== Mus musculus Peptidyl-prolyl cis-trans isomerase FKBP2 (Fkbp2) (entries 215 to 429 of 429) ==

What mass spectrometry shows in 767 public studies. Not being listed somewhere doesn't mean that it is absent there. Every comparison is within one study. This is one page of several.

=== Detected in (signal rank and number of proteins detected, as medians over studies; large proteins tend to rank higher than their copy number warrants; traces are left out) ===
blood plasma — rank 1000 of 2400 (1 study)
motor cortex — rank 950 of 2100 (1 study)
skin — rank 1100 of 2600 (4 studies, 910 to 1300)
bone marrow pro/pre-B cells — rank 1400 of 4200 (1 study)
γδT17 cells — rank 1700 of 6100 (1 study)
caudate putamen — rank 820 of 1500 (1 study)
urine — rank 960 of 2000 (1 study)
nucleus accumbens — rank 890 of 1700 (4 studies, 680 to 980)
aorta — rank 1400 of 4000 (4 studies, 1200 to 2000)
gastric epithelial cells — rank 1500 of 4400 (1 study)
muscle-tendon junction — rank 1300 of 3400 (1 study)
colon crypt stem cells — rank 890 of 1600 (1 study)
bone marrow inflammatory monocytes — rank 1800 of 6700 (1 study)
immortalized macrophages — rank 1300 of 3400 (2 studies, 1100 to 1500)
lung tumor — rank 1600 of 5000 (2 studies, 1300 to 1900)
left ventricle — rank 1600 of 4900 (4 studies, 890 to 2600)
ileum (Mus musculus with Schistosoma mansoni) — rank 750 of 1100 (1 study)
olfactory bulb — rank 1400 of 3600 (3 studies, 1200 to 1700)
prefrontal cortex — rank 1800 of 6200 (3 studies, 1700 to 2700)
spleen B cells — rank 1800 of 5900 (2 studies, 1600 to 1900)
iKras PDAC cells — rank 1600 of 5100 (1 study)
CT26 cells — rank 1100 of 2100 (1 study)
ventral mesencephalon — rank 890 of 1500 (1 study)
lens — rank 1300 of 3100 (2 studies, 1200 to 1400)
right ventricle — rank 1600 of 4900 (3 studies, 950 to 2700)
LM3 cells — rank 1800 of 5800 (1 study)
B cells — rank 1900 of 6000 (3 studies, 1500 to 3200)
colonic mucus — rank 940 of 1500 (1 study)
spinal cord stem cell cultures — rank 1700 of 4900 (1 study)
T-cell blasts — rank 1600 of 4100 (1 study)
pulmonary artery smooth muscle cells — rank 1200 of 2200 (1 study)
monocytic MDSCs — rank 1100 of 1900 (1 study)
spleen T cells — rank 1400 of 3300 (1 study)
primary myoblasts — rank 1800 of 5000 (2 studies, 1700 to 1800)
corpus callosum — rank 1800 of 5100 (2 studies, 1500 to 2100)
pancreatic cancer organoids — rank 1800 of 5100 (1 study)
spermatogonia — rank 2000 of 5900 (2 studies, 1500 to 2400)
EpH4 cells — rank 1100 of 1800 (1 study)
NCU10K cells — rank 1500 of 3600 (1 study)
bone marrow monocytes — rank 1600 of 4100 (1 study)
pericytes — rank 1800 of 5000 (1 study)
embryonic stem cells — rank 1800 of 5000 (23 studies, middle half 1200 to 2600)
heart — rank 1800 of 4400 (22 studies, middle half 1300 to 2200)
head — rank 2000 of 5800 (1 study)
colon epithelium (Mus musculus with Citrobacter rodentium) — rank 2100 of 6300 (1 study)
hippocampal slice culture — rank 1100 of 1800 (1 study)
primary neurons — rank 2600 of 9200 (1 study)
synovial fluid cells — rank 1500 of 3100 (1 study)
forepaw — rank 1700 of 3500 (1 study)
back skin dermis — rank 1200 of 1900 (1 study)
forebrain — rank 1900 of 4700 (2 studies, 820 to 3000)
thalamus — rank 2000 of 5200 (2 studies, 810 to 3300)
muscle satellite cells — rank 1500 of 2700 (1 study)
cardiac endothelial cells — rank 1300 of 2100 (1 study)
kidney (Mus musculus with Mouse kidney parvovirus) — rank 1400 of 2100 (1 study)
CGR8 cells — rank 2300 of 6000 (1 study)
soleus muscle — rank 2100 of 4800 (5 studies, 900 to 3100)
NSC-34 cells — rank 2500 of 6300 (1 study)
medial prefrontal cortex — rank 1500 of 2400 (1 study)
osteoclasts — rank 1800 of 3400 (1 study)
quadriceps muscle — rank 2000 of 4200 (2 studies, 930 to 3100)
N9 microglia — rank 2500 of 6300 (1 study)
somites — rank 2700 of 7500 (1 study)
heart left ventricle — rank 1900 of 3500 (2 studies, 1700 to 2100)
podocytes — rank 2400 of 5500 (2 studies, 1600 to 3100)
Th17 cells — rank 1800 of 3100 (1 study)
ML-1 cells — rank 2700 of 7000 (1 study)
rectus femoris muscle — rank 1700 of 2700 (1 study)
E0771 cells — rank 2500 of 6000 (1 study)
muscle — rank 1900 of 3500 (2 studies, 1800 to 2000)
abscess interface (Mus musculus with Staphylococcus aureus) — rank 1500 of 2200 (1 study)
tendon — rank 2000 of 3600 (1 study)
3T3-L1 adipocytes — rank 1800 of 3000 (1 study)
back skin — rank 2000 of 3600 (1 study)
T cells — rank 2600 of 6100 (3 studies, 760 to 2800)
gastruloids — rank 2300 of 5000 (1 study)
neural progenitor cells — rank 2300 of 4600 (2 studies, 1100 to 3500)
gastrocnemius muscle — rank 2100 of 3800 (4 studies, 1900 to 3200)
anterior presomitic mesoderm — rank 3000 of 7500 (1 study)
cardiomyocytes — rank 2600 of 5800 (2 studies, 2100 to 3200)
preCFU-E bone marrow progenitors — rank 2300 of 4400 (1 study)
preMegE bone marrow progenitors — rank 2300 of 4200 (1 study)
posterior presomitic mesoderm — rank 3100 of 7400 (1 study)
alveolar type 2 cells — rank 2200 of 3700 (1 study)
retinal progenitor cells — rank 2500 of 4700 (1 study)
cultured hippocampal neurons — rank 2500 of 4400 (1 study)
blood basophils — rank 2300 of 3700 (1 study)
peripheral nerve — rank 2000 of 2900 (1 study)
activated splenocytes — rank 2700 of 5000 (1 study)
Th2 cells — rank 3500 of 7200 (2 studies, 2800 to 4300)
embryo head — rank 3600 of 7400 (1 study)
spinal cord neural stem cells — rank 3100 of 5400 (1 study)
lymph node T cells — rank 3700 of 7000 (1 study)
B16 cells — rank 3500 of 5600 (1 study)
MH22a cells — rank 3800 of 6300 (1 study)
diaphragm — rank 3800 of 6100 (1 study)
LLC cells — rank 3600 of 5500 (1 study)
cortical astrocytes — rank 4200 of 6500 (1 study)
kidney glomerulus — rank 5800 of 8800 (1 study)

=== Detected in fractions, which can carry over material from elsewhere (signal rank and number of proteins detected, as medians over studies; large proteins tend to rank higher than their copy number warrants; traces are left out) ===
gonadal white adipocytes, culture medium — rank 180 of 6900 (1 study)
primary hepatocytes, culture medium — rank 120 of 2900 (1 study)
bone marrow, membranes — rank 290 of 8500 (1 study)
small intestinal epithelial cells, membranes — rank 370 of 6400 (1 study)
mesothelial cells, membranes — rank 360 of 6000 (1 study)
C2C12 cells, cytoplasm — rank 400 of 6900 (1 study)
brain and spinal cord, myelin — rank 320 of 4400 (1 study)
J774 macrophages, light membranes — rank 290 of 3100 (1 study)
brain, membranes — rank 270 of 2300 (2 studies, 170 to 370)
fibroblasts, culture medium — rank 270 of 1900 (2 studies, 210 to 330)
bone marrow neutrophils, neutrophil extracellular traps (Mus musculus with SFTS virus) — rank 420 of 4200 (1 study)
embryonic fibroblasts, culture medium — rank 320 of 2300 (2 studies, 180 to 450)
pancreatic cancer cell lines, culture medium — rank 170 of 650 (1 study)
hepatic stellate cells, membranes — rank 440 of 3900 (1 study)
Neuro-2a cells, soluble fraction — rank 260 of 1300 (1 study)
liver, extracellular matrix — rank 380 of 2800 (1 study)
brain, mitochondria — rank 340 of 1900 (1 study)
bone marrow-derived macrophages, phagosomes — rank 360 of 2100 (1 study)
cortical neuron soma, soma — rank 620 of 5800 (1 study)
primary hepatocytes, insoluble fraction — rank 410 of 2200 (1 study)
bone marrow neutrophils, neutrophil extracellular traps — rank 640 of 4600 (1 study)
heart, decellularized extracellular matrix — rank 500 of 2600 (1 study)
brain, extracellular vesicles — rank 400 of 1700 (4 studies, 190 to 890)
liver, mitochondria — rank 480 of 2400 (3 studies, 430 to 530)
splenic dendritic cells, intracellular compartment — rank 390 of 1500 (1 study)
hepatic stellate cells, cytosol — rank 580 of 3100 (1 study)
GT1-7 cells, mitochondria — rank 610 of 3400 (1 study)
liver, cytoplasm — rank 860 of 6600 (1 study)
small intestinal epithelial cells, cytosol — rank 820 of 4900 (1 study)
cortical neuron neurites, neurites — rank 790 of 4500 (1 study)
liver, membranes — rank 500 of 1700 (1 study)
cortical cultures, culture medium (Mus musculus with Human alphaherpesvirus 1) — rank 620 of 2600 (1 study)
hippocampus, synaptosomes — rank 810 of 4000 (4 studies, 480 to 1500)
cerebral cortex, synaptosomes — rank 1200 of 8100 (1 study)
hippocampus, P2 membrane fraction — rank 690 of 2900 (1 study)
brown adipocytes, mitochondria — rank 740 of 3200 (1 study)
embryonic stem cells, nucleus — rank 840 of 4200 (1 study)
cortical cultures, culture medium — rank 690 of 2500 (1 study)
lung, extracellular vesicles — rank 720 of 2600 (1 study)
cerebral cortex, cytosol — rank 1300 of 8200 (1 study)
brain microvessels, microvascular fragments — rank 1400 of 9100 (1 study)
inferior colliculus, synaptosome-enriched P2 fraction — rank 1000 of 4700 (1 study)
GT1-7 cells, light organelle pellet — rank 910 of 3500 (1 study)
mesothelial cells, cytosol — rank 1000 of 4200 (1 study)
cancer-associated fibroblasts, culture medium — rank 980 of 3400 (1 study)
hippocampus, cytosol — rank 1500 of 7800 (1 study)
retina, membranes — rank 1200 of 4200 (1 study)
striatum, synaptosomes — rank 1900 of 7800 (1 study)
kidney, nuclear extract — rank 2100 of 7200 (1 study)
bone marrow, cytoplasm — rank 2400 of 8000 (1 study)

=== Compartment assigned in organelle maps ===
endoplasmic reticulum — cortical neurons, kidney, liver
endoplasmic reticulum and golgi apparatus — E14TG2a cells

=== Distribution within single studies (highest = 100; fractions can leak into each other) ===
left atrium 100, right atrium 99, right ventricle 58, left ventricle 49
lung 100, kidney 64, thymus 35, spleen 27
late 2-cell embryo 100, 4-cell embryo 93, MII oocytes 88, late 1-cell embryo 85, down to blastocyst 26
liver 100, gonadal adipose tissue 68, subcutaneous white adipose tissue 64, large intestine 47, down to skeletal muscle 15
dorsal root ganglion 100, dorsal spinal cord 76, paw skin 36, sciatic nerve 36
fractions of 4T1 cells: motile vesicles 100, blebbisomes 23, 2800 g pellet 13, large extracellular vesicles 6, down to small extracellular vesicles 1

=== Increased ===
smooth muscle Srf knockout vs Cre-negative control — whole aorta of Srf-floxed mice treated with tamoxifen — 1.6× (n=6)
activated vs naive — primary B cells from mouse lymph nodes — 2× (n=3)
CPT1 inhibitor vs none, both under mTOR inhibitor for 5 days — single pre-implantation mouse embryos — 1.5× (n=4)
4 weeks vs 1 week of age — brain of C57BL/6J mice — 1.5× (n=9)
12 weeks high-fat diet vs chow diet, in wild type — brown adipose tissue of mice — 1.4× (n=4)
Acly shRNA knockdown vs control — mouse C3H10T1/2 cells — 1.6× (n=3)
96 h vs 0 h — mouse embryonic stem cell-derived gastruloids — 1.7× (n=3)
120 h vs 0 h — mouse embryonic stem cell-derived gastruloids — 1.6× (n=3)
heterozygous Chchd10 mutant knock-in vs wild type — heart tissue of mice — 1.7× (n=4)
4 weeks vs 1 week of age — kidney of C57BL/6J mice — 2× (n=10)
DEN-induced tumor vs saline-treated liver — mitochondria isolated from liver of adult C3H/HeJ mice — 1.8× (n=8)
DEN-induced tumor vs nontumor tissue of DEN-treated mice — mitochondria isolated from liver of adult C3H/HeJ mice — 2.2× (n=9)
hepatocyte-specific Atg7 knockout vs control — cytoplasmic fraction of livers from 3-month-old C57BL/6 mice — 1.6×
IL-4 vs untreated — cultured primary mouse mast cells — 2× (n=4)
IgE and IL-4 vs untreated — cultured primary mouse mast cells — 2× (n=4)
IL-4 and IL-33 vs untreated — cultured primary mouse mast cells — 2.2× (n=4)
IgE, IL-4 and IL-33 vs untreated — cultured primary mouse mast cells — 2.5× (n=4)
APP NL-G-F knock-in vs wild type, 12 months old — CD11b-positive microglia isolated from cerebrum of mice — 1.7× (n=3)
4F mini-oocytes (day 21) vs in vivo fully grown oocytes — oocyte-like cells (mini-oocytes) induced in culture from mouse embryonic stem cells vs fully grown oocytes collected from ovaries of mice — 1.7× (n=3)
8F mini-oocytes (day 21) vs in vivo fully grown oocytes — oocyte-like cells (mini-oocytes) induced in culture from mouse embryonic stem cells vs fully grown oocytes collected from ovaries of mice — 1.6× (n=3)
beta-cell Atg7 knockout vs littermate control — islets of Langerhans from young adult mice — 1.8× (n=3)
24 h 2D culture of primary hepatocytes vs whole liver — primary hepatocytes isolated from liver of adult male C57BL/6NTac mice and 2D-cultured vs liver of adult male C57BL/6NTac mice — 2.5× (n=8)
Pkp2 conditional knockout vs control — right ventricle of mice — 1.6× (n=5)
zygotene vs leptotene spermatocytes — sorted male germ cells from mouse testis — 1.5× (n=3)
smooth muscle-specific LRP1 knockout vs wild type — superior mesenteric artery of 14-week-old mice — 1.9× (n=4)

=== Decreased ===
8-cell embryo vs 4-cell embryo — mouse oocytes and preimplantation embryos — 1.9× (n=3)
trametinib plus nintedanib (3 days) vs untreated — secreted proteins in concentrated culture supernatant of mouse 9091 pancreatic cancer cells — 2.5× (n=3)
blastocyst vs full-grown oocyte — blastocysts from C57BL/6J female x PWK/PhJ male mice, cultured in vitro from 8-cell embryos vs full-grown oocytes of C57BL/6J female mice — 3.4× (n=2)
day 3 vs day 0 of reprogramming, wild-type — mouse embryonic fibroblasts and early iPSC colonies during reprogramming with Yamanaka factors — 1.7× (n=3)
late 1-cell embryos vs MII oocytes — late 1-cell embryos of B6D2F1 mice vs metaphase II oocytes of B6D2F1 mice — 2.2× (n=2)
postnatal day 30 vs postnatal day 1, wild type — whole lenses of postnatal day 30 C57BL/6J mice vs whole lenses of postnatal day 1 C57BL/6J mice — 1.4× (n=3)
32 °C vs 37 °C, both in 350 mOsm/l medium — quiescent primary lung fibroblasts from mice, grown to confluence in culture — 1.5× (n=2)
MARCH1 overexpression vs control vector — cell-surface proteins captured from mouse M1 myeloid leukemia cells — 1.7× (n=5)
monocytic MDSC vs TAM — purified monocytic myeloid-derived suppressor cells differentiated ex vivo from bone marrow of C57BL/6 mice vs ex vivo differentiated bone marrow-derived myeloid cells of C57BL/6 mice cultured in B16F0-MCSF conditioned medium — 2.8× (n=3)
morula vs 8-cell embryo — mouse oocytes and preimplantation embryos — 1.7× (n=3)
valinomycin with oleic acid vs valinomycin alone — mouse NIH-3T3 fibroblasts — 4.6× (n=3)
DMXAA (4 h) vs DMSO — serum-free conditioned medium of mouse RAW264.7 macrophage cells — 1.8× (n=3)

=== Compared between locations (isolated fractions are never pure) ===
MoVes vs small EVs — extracellular vesicles from mouse 4T1 breast cancer cells — 130× higher (n=3)
MoVes vs large EVs — extracellular vesicles from mouse 4T1 breast cancer cells — 15× higher (n=3)
pericentric heterochromatin vs whole nuclei, brain — Mus musculus brain — quantified only in brain nuclei (n=3)
brain capillary fraction vs whole brain lysate — Mus musculus — 1.6× lower (n=4)
isolated brain endothelial cells vs full brain tissue — Mus musculus — 1.6× higher (n=4)
cerebellum vs hippocampus, males — Mus musculus synaptic membranes — 1.9× higher (n=4)
secretory progenitors and deep crypt secretory cells vs stem cells — Mus musculus — 1.7× higher (n=3)
kidney vs liver, ZT4 — Mus musculus nuclear extract — 1.8× higher (n=3)
left atrium vs left ventricle — heart tissue of mice — 1.8× higher (n=3)
Lgr5-high cells vs Lgr5-low cells — Mus musculus — 1.6× lower (n=12)
liver vs brain — Mus musculus — 1.6× higher (n=2)
lung vs liver — Mus musculus membranes — 4.6× lower (n=3)
lung vs liver, ZT10 — Mus musculus nuclear extract — 2.5× lower (n=3)
pDC vs cDC1 — Mus musculus — 1.6× higher (n=4)
pDC vs cDC2 — Mus musculus — 2.7× higher (n=4)
podocytes vs endothelial cells — Mus musculus — 2.8× higher (n=5)
right atrium vs right ventricle — heart tissue of mice — 1.7× higher (n=3)
epithelial cell-enriched fraction vs whole jejunum tissue — Mus musculus — 1.6× higher (n=9)
TIS vs parental cell lysate — Mus musculus T-cell blasts — 3.5× lower (n=3)
exosomes vs parental cell lysate — Mus musculus T-cell blasts — 28× lower (n=3)
exosomes vs parental cell lysate — Mus musculus T-cell blasts — 4× lower (n=3)